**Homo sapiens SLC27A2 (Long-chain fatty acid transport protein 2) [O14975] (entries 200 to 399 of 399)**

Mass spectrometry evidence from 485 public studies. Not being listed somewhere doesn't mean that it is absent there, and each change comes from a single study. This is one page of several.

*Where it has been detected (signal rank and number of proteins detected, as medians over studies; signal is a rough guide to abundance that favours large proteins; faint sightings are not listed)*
- cultured cancer cells [rank 3800 of 8300 (1 study)]
- peripheral blood leukocytes [rank 2700 of 4100 (1 study)]
- iPSC-derived cortical neurons [rank 2900 of 4600 (1 study)]
- MDA-MB-468 cells [rank 4000 of 8800 (2 studies)]
- U-937 cells [rank 3400 of 6100 (2 studies, 3000 to 3800)]
- WaGa cells (Homo sapiens with Merkel cell polyomavirus) [rank 2800 of 4200 (1 study)]
- HPAC cells [rank 3400 of 6100 (1 study)]
- mammary xenograft tumor (Homo sapiens with Mus musculus) [rank 4000 of 8100 (1 study)]
- iPSC-derived cardiomyocytes [rank 4700 of 11000 (1 study)]
- Capan-2 cells [rank 3100 of 4900 (1 study)]
- iPSC-derived retinal pigment epithelium [rank 3900 of 7600 (1 study)]
- DU145 cells [rank 3600 of 6200 (2 studies, 3200 to 3900)]
- KYSE-270 cells [rank 4100 of 8300 (1 study)]
- exocrine pancreas parenchyma [rank 3500 of 5900 (1 study)]
- cultured breast cell line [rank 3800 of 6900 (1 study)]
- pancreatic stroma [rank 3400 of 5300 (1 study)]
- OCI-AML2 cells [rank 3600 of 6100 (1 study)]
- CD34+ hematopoietic stem/progenitor cells [rank 3900 of 7000 (1 study)]
- exocrine pancreas [rank 3600 of 5800 (2 studies, 3100 to 4100)]
- lung [rank 4700 of 9800 (2 studies, 3700 to 5600)]
- sperm [rank 3400 of 5000 (3 studies, 2500 to 3400)]
- embryoid bodies [rank 4600 of 9500 (1 study)]
- OV81.2 cells [rank 4000 of 7200 (1 study)]
- MFM223 and MDA-MB-231 cells [rank 4000 of 6900 (1 study)]
- prefrontal cortex [rank 4400 of 8500 (1 study)]
- SEM cells [rank 4400 of 8100 (1 study)]
- VL-17A cells [rank 3800 of 6100 (1 study)]
- SK-N-BE(2) cells [rank 4200 of 7600 (1 study)]
- H460 cells [rank 3900 of 6500 (1 study)]
- pancreatic neuroendocrine neoplasm [rank 4100 of 7000 (1 study)]
- NALM-6 cells [rank 4400 of 8100 (1 study)]
- embryonic stem cells [rank 4700 of 9000 (1 study)]
- GAMG cells [rank 4000 of 6600 (1 study)]
- Huh7 cells (Homo sapiens with SARS coronavirus) [rank 4000 of 6500 (1 study)]
- Hep3B2.1-7 cells [rank 4000 of 6600 (1 study)]
- 2-cell embryo [rank 3900 of 6100 (1 study)]
- LNCaP AI cells [rank 4100 of 6700 (1 study)]
- ovarian tumor [rank 4200 of 6400 (1 study)]
- induced pluripotent stem cells [rank 4700 of 7800 (10 studies, middle half 3700 to 5000)]
- U1 cells (Homo sapiens with Human immunodeficiency virus 1) [rank 4300 of 6400 (1 study)]
- iPSC-derived dopaminergic neurons [rank 5000 of 8800 (1 study)]
- lung tumor [rank 4500 of 6800 (2 studies, 4300 to 4600)]
- breast [rank 4600 of 7300 (1 study)]
- N/TERT-1 keratinocytes [rank 4500 of 6900 (1 study)]
- organotypic epidermis [rank 4500 of 6700 (1 study)]
- OVCAR-3 cells [rank 5100 of 8700 (2 studies, 3900 to 6300)]
- MCF10A cells [rank 4800 of 7400 (3 studies, 3600 to 5100)]
- microglia [rank 4900 of 7200 (1 study)]
- MIA PaCa-2 cells [rank 5300 of 8600 (1 study)]
- PC-3 cells [rank 5100 of 7900 (2 studies, 4300 to 5900)]
- MV4-11 cells [rank 5300 of 8400 (2 studies, 4400 to 6200)]
- pancreatic tumor [rank 5400 of 8200 (2 studies, 4700 to 6200)]
- endothelial colony forming cells [rank 5500 of 8300 (1 study)]
- NCI-H929 cells [rank 5700 of 8500 (1 study)]
- A375 cells [rank 5900 of 9000 (1 study)]
- SH-SY5Y cells [rank 6200 of 9500 (2 studies, 5800 to 6500)]
- SK-MEL-28 cells [rank 6800 of 11000 (1 study)]
- foreskin fibroblasts [rank 6200 of 9000 (1 study)]

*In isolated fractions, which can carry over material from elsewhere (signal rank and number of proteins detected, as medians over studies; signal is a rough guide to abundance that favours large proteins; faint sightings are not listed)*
- liver, microsomes [rank 71 of 3800 (1 study)]
- retinal pigment epithelium, mitochondria-enriched fraction [rank 93 of 4100 (1 study)]
- Caco-2 cells, membranes [rank 110 of 2600 (1 study)]
- liver, low-speed pellet [rank 210 of 3600 (1 study)]
- kidney tubulointerstitium, cellular fraction [rank 420 of 2000 (1 study)]
- A549 cells, early endosomes (Homo sapiens with Influenza A virus) [rank 830 of 7400 (1 study)]
- kidney tubulointerstitium, extracellular matrix-enriched fraction [rank 400 of 1500 (1 study)]
- HepG2 cells, mitochondria [rank 420 of 1700 (1 study)]
- HCT116 cells, membranes [rank 500 of 2400 (1 study)]
- K562 cells, lysosomal insoluble fraction [rank 640 of 3600 (1 study)]
- liver, RIPA-soluble fraction [rank 520 of 2200 (1 study)]
- glomerulus, cellular fraction [rank 600 of 2300 (1 study)]
- A549 cells, late endosomes (Homo sapiens with Influenza A virus) [rank 1100 of 7200 (1 study)]
- K562 cells, mitochondria [rank 800 of 3100 (1 study)]
- K562 cells, NP-40-soluble fraction [rank 1100 of 5400 (1 study)]
- HEK293 cells, mitochondria [rank 1300 of 6900 (3 studies, 830 to 1800)]
- K562 cells, lysosomes [rank 1000 of 3700 (1 study)]
- HEK293T cells, REEP5-positive ER membrane vesicles [rank 1100 of 3700 (1 study)]

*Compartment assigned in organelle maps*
- endoplasmic reticulum [Flp-In 293 cells, HEK293 cells, THP-1 cells, iNeurons, CFBE41o- cells, A549 cells]
- endoplasmic reticulum, including peroxisome [HCC827 cells, NCI-H322 cells]

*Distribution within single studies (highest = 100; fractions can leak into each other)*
- large intestine cancer cell lines 100, stomach cancer cell lines 77, haematopoietic and lymphoid cancer cell lines 67, prostate cancer cell lines 63, down to soft tissue cancer cell lines 11
- LCC2 cells 100, MCF7 cells 88, HCC1937 cells 82, HCC1954 cells 54, down to HCC1569 cells 27
- MCF7 cells 100, HCC1419 cells 65, SUM149PT cells 38, BT-20 cells 29, down to MDA-MB-157 cells 14
- hepatocytes 100, Kupffer cells 5, hepatic stellate cells 1
- RKO cells 100, HT-29 cells 96, induced pluripotent stem cells 41
- embryonic stem cells 100, embryoid bodies 69, foreskin fibroblasts 49
- KG-1a cells 100, ME-1 cells 57, ML-2 cells 29, HL-60 cells 29, down to PL-21 cells 1
- LC4-1 cells 100, CCRF-HSB-2 cells 73, P30-OHKUBO cells 61, Kasumi-2 cells 58, down to RPMI-8402 cells 5
- TT cells 100, SU.86.86 cells 78, COR-L24 cells 62, KYSE-270 cells 33
- Caco-2 cells membranes 100, PNT2 cells membranes 10, SK-BR-3 cells membranes 3
- HepG2 cells 100, HuH-6 cells 93, HuH-1 cells 67, Hep3B cells 54, down to Huh7 cells 1
- K562 cells 100, MCF7 cells 76, Jurkat cells 63, NCI-H2030 cells 8
- A549 cells 100, HepG2 cells 26, LNCaP cells 20, RKO cells 20, down to U2OS cells 1
- HepG2 cells 100, Huh-6 cells 93, HuH-1 cells 67, Hep3B cells 54, down to Huh7 cells 1
- K562 cells 100, NOMO-1 cells 70, MOLM-16 cells 17
- fractions of HEK293T cells: REEP5-positive ER membrane vesicles 100, microsomes 12, whole 7

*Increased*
- actinomycin D + nutlin-3a vs untreated, in human A549 lung carcinoma cells (lysate): 4.6x (n=3)
- cisplatin vs dimethylformamide vehicle, in human A549 lung carcinoma cells: 1.7x (n=5)
- differentiated cells vs stem cells, in differentiated epithelial cells of human colon organoids grown in vitro vs stem cells of human colon organoids grown in vitro: 2x (n=3)
- BRG1 knockout after 8 months vs early time point, in human HCT116 colorectal cancer cells: 1.6x (n=2)
- NDUFB10 knockout vs wild type, in human HEK293T cells: 1.8x (n=3)
- ATP5PD knockout vs wild type, in human HEK293T cells: 1.5x (n=3)
- sodium butyrate (0.5 mM, 5 days) vs undifferentiated, in human HL-60 clone 15 cells: 1.9x (n=4)
- sodium butyrate plus IL-5 (5 days) vs undifferentiated, in human HL-60 clone 15 cells: 2.2x (n=4)
- 10 µM DUBTAC A1 (48 h) vs DMSO, in human Huh7 cells: 1.7x (n=3)
- induced hepatocytes vs iPSCs, both control, in induced hepatocytes differentiated from human iPSCs in culture vs human induced pluripotent stem cells: 5.1x (n=5)
- iPSC 201B7 vs parental dermal fibroblasts, in human induced pluripotent stem cells 201B7 vs human dermal fibroblasts HDF1388 in culture: quantified only in iPSC (n=3)
- day 11 of differentiation vs day 0 iPSCs, in human Ff-I01 iPSCs differentiated into hepatocyte-like cells in 2D culture: 2.9x (n=3)
- day 13 of differentiation vs day 0 iPSCs, in human Ff-I01 iPSCs differentiated into hepatocyte-like cells in 2D culture: 4.8x (n=3)
- day 17 of differentiation vs day 0 iPSCs, in human Ff-I01 iPSCs differentiated into hepatocyte-like cells in 2D culture: 14x (n=2)
- day 21 of differentiation vs day 0 iPSCs, in human Ff-I01 iPSCs differentiated into hepatocyte-like cells in 2D culture: 11x (n=3)
- basal-out suspension culture vs Matrigel culture, both in differentiation medium for 6 days, in human jejunal enteroids derived from adult stem cells: 1.7x (n=4)
- apical-out suspension culture vs Matrigel culture, both in differentiation medium for 6 days, in human jejunal enteroids derived from adult stem cells: 2.8x (n=4)
- activation for 18 h vs unstimulated, in human Jurkat T cells: 2.2x (n=3)
- PMA vs untreated, in SNORD127-inactivated cells, in human K562 cells with SNORD127 gene inactivated: 1.7x (n=3)
- day 18 vs day 14 of differentiation, in iPSC-derived human kidney organoids, cellular fraction: 7.5x (n=3)
- hepatocellular carcinoma vs intrahepatic cholangiocarcinoma on normal liver, in fresh-frozen tumour tissue from patients with liver or bile duct cancers: 10x (n=6)
- LNCaP prostate cancer cells vs benign RWPE-1 cells, both in MEM, in human LNCaP prostate cancer cells vs human RWPE-1 benign prostate epithelial cells: 2.4x (n=3)
- compound T (48 h) vs DMSO, in human LNCaP cells: 1.5x (n=3)
- stimulation (anti-CD3/CD28, IL-12, IL-18, 18 h) vs IL-2 only, in IL-2 expanded human MAIT cells isolated from blood and cultured: 1.5x (n=4)
- long-term estrogen-deprived (LTED) vs parental, both serum-starved and unstimulated, in human MCF7 breast cancer cells: 11x (n=3)
- long-term estrogen-deprived (LTED) cells in their own estrogen-free medium vs parental cells in normal medium, in human MCF7 breast cancer cells: 12x (n=3)
- long-term estrogen deprivation vs parental regular medium, in human MCF7 breast cancer cells: 12x (n=3)
- EZH2 inhibitor vs DMSO, in human OCI-Ly18 diffuse large B cell lymphoma cells: 1.9x (n=4)
- DOT1L inhibitor plus EZH2 inhibitor vs DMSO, in human OCI-Ly18 diffuse large B cell lymphoma cells: 2.7x (n=4)
- 500 nM brequinar (7 days) vs DMSO, in human PaTu-8902 pancreatic cancer cells: 1.6x (n=3)
- 5 uM brequinar (7 days) vs DMSO, in human PaTu-8902 pancreatic cancer cells: 2.1x (n=3)
- compound T (48 h) vs DMSO, in human PC3 cells: 1.7x (n=3)
- CTCF degradation by IAA (48 h) vs untreated, in human SEM B-cell acute lymphoblastic leukemia cells carrying an auxin-inducible degron on CTCF: 2x (n=3)
- differentiation for 10 days vs undifferentiated, wild type, in human SH-SY5Y neuroblastoma cells: 3.2x (n=3)
- hypoxia vs normoxia, both at pH 7.4, in human SW1222 colorectal cancer cells: 1.7x (n=3)
- chronic vs acute stimulation at day 8, in in vitro stimulated primary human T cells: 2.1x (n=3)
- MVA infection (12 h) vs mock-infected (12 h), in PMA-differentiated human THP-1 macrophages: 1.5x (n=2)

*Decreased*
- adrenocortical tumour vs normal adrenal tissue, in adrenal gland tissue from children: 1.9x (n=32)
- 3D culture vs 2D culture, in human C3A hepatocellular carcinoma cells: 2.1x (n=3)
- embryoid body differentiation vs undifferentiated stem cells, in embryoid bodies differentiated from human H9 embryonic stem cells vs human H9 embryonic stem cells: 1.5x (n=3)
- embryoid body differentiation vs undifferentiated stem cells, in embryoid bodies differentiated from human HS980 embryonic stem cells vs human HS980 embryonic stem cells: 1.4x (n=3)
- STIL vs FOXJ1-negative epithelium, in laser-microdissected epithelial cells from human fallopian tube lesions and high-grade serous carcinoma: 2.1x (n=8)
- invasive carcinoma vs FOXJ1-negative epithelium, in laser-microdissected epithelial cells from human fallopian tube lesions and high-grade serous carcinoma: 3x (n=6)
- YRDC knockdown vs control knockdown, both in high threonine medium, in human GSC456 glioblastoma stem cells: 2.4x (n=4)
- L444P GCase overexpression vs empty vector, in human Flp-In T-REx HEK293 cells inducibly expressing V5-FLAG-tagged GCase or empty vector: 1.3x (n=2)
- COX6B1 knockout vs wild type, in human HEK293 cells: 1.6x (n=3)
- NDUFS2 knockout vs wild type, in human HEK293T cells: 2.4x (n=3)
- high-dose deoxynivalenol vs DMSO vehicle, in differentiated human HepaRG hepatocyte-like cells: 1.6x (n=4)
- HNF4A DNA-binding domain deletion vs wild type, at day 9, in hepatic progenitor cells (day 9 of differentiation) derived from human embryonic stem cells: 1.7x (n=4)
- HNF4A SUMO consensus motif mutant (K365R, D367A) vs wild type, at day 9, in hepatic progenitor cells (day 9 of differentiation) derived from human embryonic stem cells: 2.2x (n=4)
- HNF4A DNA-binding domain deletion vs wild type, at day 16, in immature hepatocytes (day 16 of differentiation) derived from human embryonic stem cells: quantified only in Day 16 WT (n=4)
- 25 µM mitragynine (24 h) vs DMSO vehicle, in human HT-29 colorectal adenocarcinoma cells: 1.6x (n=5)
- Ngn2-induced neurons (18 days) vs hiPSCs, in human hiPSC-derived Ngn2-induced neurons vs human hiPSCs: 52x (n=2)
- day 2 vs day 0 of neuronal differentiation, in H9 human embryonic stem cells differentiating into induced neurons by NGN2 induction: 2x (n=2)
- day 4 vs day 0 of neuronal differentiation, in H9 human embryonic stem cells differentiating into induced neurons by NGN2 induction: 4.1x (n=2)
- day 6 vs day 0 of neuronal differentiation, in H9 human embryonic stem cells differentiating into induced neurons by NGN2 induction: 6.3x (n=2)
- day 8 vs day 0 of neuronal differentiation, in H9 human embryonic stem cells differentiating into induced neurons by NGN2 induction: 6.3x (n=2); this study has 2 more such comparisons
- day 7 of neuronal induction vs undifferentiated iPSCs, in human iPSC-derived cells carrying doxycycline-inducible NGN2, cultured feeder-free: 2x (n=3)
- day 60 vs day 5 of maturation, cTnC D65A mutant, in human iPSC-derived cardiomyocytes: quantified only in D65A day 5 (n=3)
- passage 0 vs day 17 of differentiation, in human induced pluripotent stem cells differentiated into keratinocytes in culture: quantified only in Day 17 (n=5)
- day 3 of neuronal differentiation vs undifferentiated iPSCs, in human KOLF2.1J iPSCs differentiated into neurons in culture: 3.1x (n=5)
- day 14 of neuronal differentiation vs undifferentiated iPSCs, in human KOLF2.1J iPSCs differentiated into neurons in culture: quantified only in day 0 (n=5)
- day 1 vs day 0 of doxycycline-induced NGN3 differentiation, in human NGN3-inducible iPSC-derived neurons (NGN3m line) differentiated in culture: 3.3x (n=3)
- day 3 vs day 0 of doxycycline-induced NGN3 differentiation, in human NGN3-inducible iPSC-derived neurons (NGN3m line) differentiated in culture: quantified only in Day 0 (n=3)
- day 5 vs day 0 of doxycycline-induced NGN3 differentiation, in human NGN3-inducible iPSC-derived neurons (NGN3m line) differentiated in culture: quantified only in Day 0 (n=3)
- day 4 of differentiation vs day 0 iPSCs, in human Ff-I01 iPSCs differentiated into hepatocyte-like cells in 2D culture: 2.3x (n=2)
- chromophobe renal cell carcinoma tumour vs adjacent healthy kidney tissue, in adjacent non-tumour kidney tissue from patients with chromophobe renal cell carcinoma: 20x (n=10)
- polyomavirus BK nephropathy vs stable graft function control, in formalin-fixed paraffin-embedded kidney transplant biopsies from patients: 3.3x (n=5, technical repeats)
- day 34 vs day 22 of differentiation, in kidney organoids differentiated from human induced pluripotent stem cells: 1.6x (n=3)
- hepatocellular carcinoma tumor vs adjacent non-tumor tissue, in liver tissue from patients with hepatocellular carcinoma: 3.3x (n=124)
- hepatocellular carcinoma tumor vs matched adjacent non-tumor tissue, in liver tissue of hepatocellular carcinoma patients: 5x (n=8)
- lymphocyte-rich hepatocellular carcinoma vs adjacent normal tissue, in formalin-fixed paraffin-embedded liver tissue from patients with hepatocellular carcinoma: 2.3x (n=13)
- hepatocellular carcinoma tumor vs adjacent non-tumorous liver, in immune cell-depleted cell pellets (tumor, hepatocyte and stromal cells) from liver tissue of patients with hepatocellular carcinoma: 2.2x (n=29)
- severe alcohol-related hepatitis vs healthy liver, in RIPA-soluble protein fraction of human liver tissue: 3.1x (n=11)
- severe alcohol-related hepatitis vs alcohol-related cirrhosis, in RIPA-soluble protein fraction of human liver tissue: 2.3x (n=12)
- 10 nM R1881 vs ethanol vehicle, in human LNCaP cells grown in charcoal-stripped serum medium: 1.7x (n=3)
- tamoxifen-resistant (TAMR) vs parental, both serum-starved and unstimulated, in human MCF7 breast cancer cells: 1.7x (n=3)
- PC3 prostate cancer cells vs benign RWPE-1 cells, both in MEM, in human PC3 prostate cancer cells vs human RWPE-1 benign prostate epithelial cells: 1.5x (n=3)
- castration-resistant LNCaP-AI vs hormone-naive LNCaP tumours, in orthotopic tumours from human LNCaP prostate cancer cells grown in the prostate of male nude mice: 2.3x (n=3)
- 48 h after enzymatic dissociation vs undissociated monolayer, in human induced pluripotent stem cell-derived retinal pigment epithelium monolayers: 1.7x (n=3)
- PMA-differentiated M0 macrophages vs undifferentiated THP-1 monocytes, in PMA-differentiated human THP-1 macrophages vs human THP-1 cells: 2.8x (n=3)

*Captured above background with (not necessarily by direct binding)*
- FLAG-SPSB1 pull-down vs empty vector pull-down, in anti-FLAG pull-downs from human 293FT cells: 6.7x (n=4)
- HA-SARS-CoV NSP2 pull-down vs control pull-down, in anti-HA pull-downs from human A549 cells expressing HA-tagged viral proteins: 3.8x (n=4)
- calnexin-HA pull-down vs untagged-cell pull-down, mock-infected, in anti-HA pull-downs of ER-enriched post-mitochondrial fractions from human A549 cells: 18x (n=6)
- V5-FFAR2 pull-down vs V5-EGFP pull-down, both after IFNα, in anti-V5 pull-downs from human A549 cells expressing doxycycline-induced V5-tagged proteins: quantified only in FFAR2 IFN (n=3)
- x-alk-TA probe with UV vs without UV, in neutravidin pull-downs of clicked probe-labeled proteins from human epithelial cancer cells: 2.2x (n=4)
- SLC6A8 wild-type pull-down vs GFP alone, in Strep-Tactin pull-downs from human HEK293 Jump-In cells expressing Strep-HA tagged bait: 38x (n=2)
- ZDHHC20(Y181G) vs wild-type ZDHHC20, both labelled with 18-Bz probe, in probe-labelled, click-enriched proteins from human HEK293T cells overexpressing ZDHHC20: quantified only in Y181G mutant (n=4)
- with hydroxylamine vs without hydroxylamine, in acyl-biotin exchange pull-downs from human HEK293T cells: quantified only in with hydroxylamine (n=2)
- PLD3-FLAG pull-down vs untagged PLD3 control, in anti-FLAG pull-downs from human HEK293T cells co-expressing PLD3 and FICD: quantified only in PLD3-FLAG bait (n=3)
- TOMM22-FLAG pull-down vs empty vector pull-down, in anti-FLAG pull-downs from mitochondria of human HEK293T cells: 8.8x (n=4)
- HA-FLAG-CCNF pull-down vs HA-FLAG-TBC1D7 pull-down, in anti-HA pull-downs from human SH-SY5Y cells stably expressing HA-FLAG-tagged proteins: quantified only in CCNF bait (n=3)
- NS4A BioID vs negative control, in BioID proximity-labelled proteins from human T-REx HEK293 cells: 10x (n=4)

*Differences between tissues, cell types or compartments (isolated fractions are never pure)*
- cancer-associated fibroblasts vs cancer cell lines, in Homo sapiens: 14x lower (n=3)
- membrane/organelle fraction vs cytosol, resting cells, in Homo sapiens CD4+ T cells: 2.5x higher (n=3)
- FOXJ1-positive vs FOXJ1-negative epithelium, in laser-microdissected epithelial cells from human fallopian tube lesions and high-grade serous carcinoma: 3.5x higher (n=25)
- foreskin fibroblasts vs H9 embryonic stem cells, in Homo sapiens: 2x lower (n=3)
- HCT116 vs HCT15 cells, both with BSA vehicle, in Homo sapiens: 3.3x lower (n=6)
- hepatic stellate cells vs hepatocytes, in Homo sapiens: 450x lower (n=3)
- HT-29 cells vs iPSCs, in Homo sapiens: 2.4x higher (n=3)
- HUVECs vs iPSCs, in Homo sapiens: quantified only in iPSC (n=3)
- RKO cells vs iPSCs, in Homo sapiens: 2.4x higher (n=3)

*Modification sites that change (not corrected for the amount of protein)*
- K419 ubiquitination (GlyGly on lysine) (O14975): serpinc1 overexpression vs control lentivirus, in human HepG2 cells stably transduced with lentivirus: 1.9x higher (n=3)
- T577 phosphorylation (O14975): 10% serum (10 min) vs untreated, in human HaCaT cells: 5.5x higher (n=4)
- T577 phosphorylation (O14975): long-term estrogen-deprived (LTED) vs parental, both serum-starved and unstimulated, in human MCF7 breast cancer cells: 6.1x higher (n=3)
- T577 phosphorylation (O14975): long-term estrogen-deprived (LTED) cells in their own estrogen-free medium vs parental cells in normal medium, in human MCF7 breast cancer cells: 60x higher (n=3)